== SODCC2 Superoxide dismutase [Cu-Zn] 2 in Oryza sativa ==

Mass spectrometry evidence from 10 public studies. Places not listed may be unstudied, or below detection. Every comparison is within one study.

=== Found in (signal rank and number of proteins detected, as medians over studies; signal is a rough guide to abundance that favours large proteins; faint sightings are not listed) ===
leaf (Oryza sativa with Magnaporthe oryzae) | no. 140 of 2300 (1 study)
seedling | no. 360 of 4200 (1 study)
leaf (Oryza sativa with Schizotetranychus oryzae) | no. 240 of 510 (1 study)
shoot (Oryza sativa with Rhizoctonia solani) | no. 710 of 4300 (1 study)
leaf | no. 510 of 2200 (6 studies, 190 to 2600)
shoot | no. 760 of 4300 (1 study)
cultured cells | no. 580 of 1900 (1 study)
anther | no. 760 of 1700 (1 study)

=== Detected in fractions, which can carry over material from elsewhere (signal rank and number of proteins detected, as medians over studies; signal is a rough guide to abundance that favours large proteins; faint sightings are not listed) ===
shoot, extracellular vesicles | no. 970 of 3900 (1 study)
shoot, extracellular vesicles (Oryza sativa with Rhizoctonia solani) | no. 960 of 3300 (1 study)

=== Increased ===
Schizotetranychus oryzae infestation vs control — leaves of greenhouse-grown Oryza sativa cv. Nipponbare plants — 1.8x (n=3)